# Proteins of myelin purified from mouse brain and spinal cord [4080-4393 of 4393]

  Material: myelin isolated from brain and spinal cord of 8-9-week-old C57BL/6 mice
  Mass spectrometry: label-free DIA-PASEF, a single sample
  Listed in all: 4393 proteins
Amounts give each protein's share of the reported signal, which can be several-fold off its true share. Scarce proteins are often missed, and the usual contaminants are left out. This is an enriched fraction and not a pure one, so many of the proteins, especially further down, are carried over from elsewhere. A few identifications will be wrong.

symbol	amount (ppm)	usual_location
Chid1	15	secreted and lysosome
Tmed4	15	endoplasmic reticulum
Hnrnpll	15	
Lpin1	15	mitochondrion and cytoplasm
Pnma8b	15	
Slc9a7	15	Golgi and recycling endosome membrane
Ptprn	15	membrane and cytoplasmic vesicle
Ryr2	15	sarcoplasmic reticulum membrane
Gtf2i	15	cytoplasm and nucleus
Cd99	15	membrane
Cisd3	15	mitochondrion
Rbfox2/Rbfox1	15	nucleus and cytoplasm
Skic2	15	nucleus and cytoplasm
Lrp1b	15	membrane
Ythdf1	15	cytoplasm and p-body
Atg2a	15	preautophagosomal structure membrane and lipid droplet
Slc9a9	15	late endosome membrane and cell membrane
Bace1	15	cell membrane and Golgi
Rit2	15	nucleus and cell membrane
Hnrnpul1	15	nucleus
Tbl2	15	
Diaph2	15	
Gls2	15	mitochondrion
Qrsl1	15	mitochondrion
Slc35f3	15	membrane
Msto1	15	mitochondrion and cytoplasm
Ipo11	15	cytoplasm and nucleus
Lactb2	14	mitochondrion
Khsrp	14	nucleus and cytoplasm
Oard1	14	nucleus and nucleoplasm
Pptc7	14	mitochondrion
Tmem245	14	membrane
Ubap1	14	cytoplasm and cytosol
Ncoa7	14	nucleus
Gpc5	14	cell membrane and secreted
Asphd2	14	membrane
Ablim3	14	cytoplasm
Gtpbp2	14	
Ripor1	14	cytoplasm and Golgi
Sf3b1	14	nucleus
Vezt	14	cell membrane and cell projection
Cpeb3	14	cytoplasm and nucleus
Ctu2	14	cytoplasm
Kcnq2	14	cell membrane
Herc4	14	cytoplasm and cytosol
Nav1	14	cytoplasm and cytoskeleton
Smim1	14	cell membrane
Cyp2s1	14	endoplasmic reticulum and microsome membrane
Rgs10	14	cytoplasm and cytosol
Usp11	14	nucleus and cytoplasm
Srrt	14	nucleus and nucleoplasm
C4b	14	secreted and cell surface
Krit1	14	cytoplasm and cytoskeleton
Akap10	14	mitochondrion and membrane
Luc7l	14	
Plekha5	14	
Heph	14	basolateral cell membrane
Rgs17	14	membrane and synapse
Rbm22	14	nucleus and cytoplasm
Fgfr1	14	cell membrane and nucleus
Myo9a	14	membrane and cytoplasm
Erbb3	14	membrane
Pcmtd1	14	cytoplasm and membrane
Elfn1	14	membrane and cell projection
Hcfc1	14	nucleus and cytoplasm
Flnc	14	cytoplasm and membrane
Plpp4	14	membrane
Amdhd2	14	
Tcf25	14	nucleus and cytoplasm
Chdh	13	mitochondrion
Sqle	13	microsome membrane and endoplasmic reticulum
Fam120b	13	nucleus
Sestd1	13	
Pcnx3	13	membrane
Syngap1	13	membrane and synapse
Adam17	13	cell membrane and secreted
Nup210	13	nucleus and nuclear pore complex
Palmd	13	cytoplasm and cell projection
Nova1	13	nucleus
Gucy1a1	13	cytoplasm
Sepsecs	13	cytoplasm
Tmem266	13	cell projection and dendrite
Dph2	13	
Spp1	13	secreted
Plxdc2	13	membrane
Unc119	13	cytoplasm and cytoskeleton
Igf1r	13	cell membrane
Lbh	13	nucleus and cytoplasm
Dhx36	13	nucleus and cytoplasm
Rpap3	13	
Gabra3	13	postsynaptic cell membrane and cell membrane
Q8K207	13	
Gpat3	13	endoplasmic reticulum
Prex1	13	cytoplasm and cytosol
Q8K1L6	13	
Tpbgl	13	membrane
Cp	13	secreted
Nup155	13	nucleus and nuclear pore complex
Grm2	13	cell membrane and synapse
Hace1	13	Golgi and cytoplasm
Podxl2	13	membrane
Abtb2	13	
Ano8	13	cell membrane
Sel1l	13	endoplasmic reticulum
Snrk	13	nucleus
Mthfd2l	13	mitochondrion
Slc25a24	13	mitochondrion
Nmt2	13	cytoplasm and membrane
Map2k7	13	nucleus and cytoplasm
Rem2	13	cell membrane
Trmt10c	13	mitochondrion
Usp25	13	cytoplasm and nucleus
Ogfr	12	cytoplasm and nucleus
Mrps15	12	mitochondrion
Myof	12	cell membrane and nucleus
Oxsm	12	mitochondrion
Supt5h	12	nucleus
Jak2	12	endomembrane system and cytoplasm
Fam98c	12	
Frmd4b	12	cytoplasm and cytoskeleton
Tha1	12	
Adam9	12	cell membrane
Mrpl24	12	mitochondrion
Rab28	12	cell membrane and cytoplasm
Pcid2	12	cytoplasm and nucleus
Anapc1	12	
Adgrb1	12	cell membrane and cell projection
Dhx15	12	nucleus and nucleolus
Fbxo6	12	cytoplasm
Erlec1	12	endoplasmic reticulum
Kcnn2	12	membrane and cytoplasm
Eepd1	12	
Pnpo	12	
Strip2	12	cytoplasm
Nemf	12	cytoplasm and cytosol
Plxnb3	12	cell membrane
Slc39a6	12	cell membrane and cell projection
Gatb	12	mitochondrion
Sf3a1	12	nucleus
Uba2	12	cytoplasm and nucleus
Elp5	12	nucleus and cytoplasm
Sgsh	12	
Rdh13	12	mitochondrion
Dffa	12	cytoplasm
Gpx7	12	secreted
Plppr4	12	postsynaptic density membrane
Tbc1d4	12	cytoplasm
Uros	12	cytoplasm and cytosol
Lemd3	12	nucleus
Agtpbp1	12	cytoplasm and cytosol
Dysf	12	cell membrane and sarcolemma
Bltp3b	12	cytoplasm and cytosol
Tnpo2	12	cytoplasm and nucleus
Tmem117	12	cell membrane
Trim46	11	cell projection and axon
Slc5a11	11	membrane and apical cell membrane
Hars2	11	mitochondrion
Usp19	11	endoplasmic reticulum
Stom	11	cell membrane and cytoplasm
Fat2	11	cell membrane and cell junction
Col15a1	11	secreted and extracellular space
Prune2	11	cytoplasm
Cfap36	11	nucleus and cytoplasm
Mrps11	11	mitochondrion
Atp9b	11	Golgi
Slain1	11	cytoplasm and cytoskeleton
Kcnh2	11	cell membrane
Derl2	11	endoplasmic reticulum
Ankrd13d	11	cell membrane and late endosome
Dyrk1a	11	nucleus
Kbtbd2	11	
Depdc5	11	lysosome and cytoplasm
Btbd8	11	cell projection and axon
Ccar2	11	nucleus and cytoplasm
Pmp2	11	cytoplasm
Limk2	11	cytoplasm and cytoskeleton
Kank4	11	cytoplasm
Tmod3	11	cytoplasm and cytoskeleton
Tmem62	11	membrane
Srr	11	
Itgb4	11	cell membrane and cell junction
Ascc3	11	nucleus and cytoplasm
Mcur1	11	mitochondrion
Scn7a	11	cell membrane
Xkr7	11	cell membrane
Afap1	11	cytoplasm and cytoskeleton
Stat5b	11	cytoplasm and nucleus
Arih1	11	cytoplasm and nucleus
Fermt3	11	cell projection and podosome
Gramd4	11	mitochondrion and endoplasmic reticulum
Vgf	11	secreted and cytoplasmic vesicle
Rspry1	11	secreted
Cobll1	11	
Mrps26	11	mitochondrion
Tgoln1	11	cell membrane and Golgi
Clcn7	11	lysosome
Egfr	11	cell membrane and endoplasmic reticulum
Arhgap12	11	
Arrdc1	10	cell membrane
Mtmr14	10	cytoplasm
Jcad	10	cell junction and adherens junction
Aldh16a1	10	
Slc45a4	10	membrane
Tiam1	10	cell junction and cell membrane
Bsdc1	10	
Znfx1	10	mitochondrion and cytoplasm
Cuedc1	10	
Smarca2	10	nucleus
Apba2	10	
Pcnx1	10	membrane
Sipa1l1	9.8	cytoplasm and cytoskeleton
Nup54	9.8	nucleus and nuclear pore complex
Ireb2	9.8	cytoplasm
Bltp3a	9.7	
Gpr155	9.7	lysosome
Os9	9.7	endoplasmic reticulum
Grb10	9.6	cytoplasm
Slc29a1	9.6	basolateral cell membrane and apical cell membrane
Pltp	9.6	secreted and nucleus
Anapc2	9.6	
Otud7a	9.6	cytoplasm and nucleus
Nop58	9.6	nucleus and nucleolus
Mmgt1	9.6	endoplasmic reticulum and Golgi
Rapgef1	9.6	
Sorcs2	9.5	cell membrane and cell projection
Synrg	9.5	cytoplasm and cytosol
Inppl1	9.5	cytoplasm and cytosol
Pcdh7	9.5	
Diaph1	9.5	cell membrane and cell projection
Cdkn1b	9.4	nucleus and cytoplasm
Kcnh7	9.4	cell membrane
Plpp2	9.4	membrane and cell membrane
Grik2	9.3	cell membrane and postsynaptic cell membrane
Rasgrp2	9.3	cytoplasm and cytosol
Ndufaf7	9.3	mitochondrion
Mrpl3	9.3	mitochondrion
Pja1	9.3	
Chrna4	9.3	synaptic cell membrane and cell membrane
Cacnb3	9.2	cytoplasm
Pbxip1	9.1	cytoplasm and cytoskeleton
Tars2	9.1	mitochondrion
Upf3b	9.1	
Dennd10	9	late endosome
Mfge8	9	membrane and secreted
Zfyve19	9	cytoplasm and cytoskeleton
Mmaa	8.9	mitochondrion and cytoplasm
Irs2	8.9	cytoplasm and cytosol
Gprasp2	8.9	
Stard3	8.8	late endosome membrane
Cavin2	8.8	cytoplasm and cytosol
Dstyk	8.8	cytoplasm and cell membrane
Tdrd3	8.8	cytoplasm and nucleus
Pnck	8.7	cytoplasm and nucleus
Dhx29	8.7	cytoplasm
Astn1	8.7	cell membrane and perikaryon
Dnajb12	8.7	endoplasmic reticulum and nucleus
Srrm2	8.6	nucleus
Pcdh17	8.4	
Ulk1	8.4	cytoplasm and cytosol
Ankrd44	8.4	
Fam171a2	8.4	membrane
Chga	8.3	cytoplasmic vesicle and secretory vesicle
Tmem201	8.3	nucleus
Tdrp	8.2	nucleus and cytoplasm
Rassf8	8.2	
Fcsk	8.1	
Dnajc10	8	endoplasmic reticulum
Ulk2	8	cytoplasmic vesicle membrane
Commd2	8	cytoplasm
R3hdm2	8	nucleus
Bfar	7.9	endoplasmic reticulum
Rab3ip	7.8	cytoplasm and nucleus
Ston2	7.8	cytoplasm and membrane
Nup133	7.8	nucleus and nuclear pore complex
Lyn	7.6	cell membrane and nucleus
Diablo	7.6	mitochondrion and cytoplasm
Robo1	7.6	cell membrane and cell projection
Ago1	7.5	cytoplasm and p-body
Ythdc2	7.5	cytoplasm and perinuclear region
Lmcd1	7.5	cytoplasm and nucleus
Macrod2	7.4	nucleus
Thtpa	7.3	cytoplasm
Prrc2a	7.3	cytoplasm and nucleus
Ralgapb	7.3	
Acin1	7.2	nucleus and nucleoplasm
Spag7	7.2	nucleus
Pafah2	7.1	cytoplasm and membrane
Ppp1r11	7	
Ankmy2	6.8	cell projection and cilium
Nagk	6.6	
Garnl3	6.5	
Dop1b	6.4	early endosome membrane and Golgi
Gopc	6.3	cytoplasm and Golgi
Apc2	6.3	cytoplasm and cytoskeleton
Pank2	6.3	cytoplasm and cytosol
Insyn2a	6.3	postsynaptic density
Cacna1b	6.3	membrane
Psme4	6.3	cytoplasm and cytosol
Plppr3	6.2	membrane
Fam13c	5.9	
Nr3c1	5.7	cytoplasm and nucleus
Tacc2	5.7	cytoplasm and nucleus
Kiaa1549	5.7	membrane and cell projection
Mybbp1a	5.6	nucleus and nucleolus
Slain2	5.1	cytoplasm and cytoskeleton
Tulp4	5.1	cytoplasm
Robo2	4.8	membrane
Tns3	4.7	cell junction and focal adhesion
Rims2	4.6	synapse and synaptosome
Filip1l	4.3	cytoplasm and membrane
Wdr6	4.2	cytoplasm
Pex16	3.4	peroxisome
Ranbp2	3.4	nucleus and nuclear pore complex
Numa1	2.9	nucleus and nucleoplasm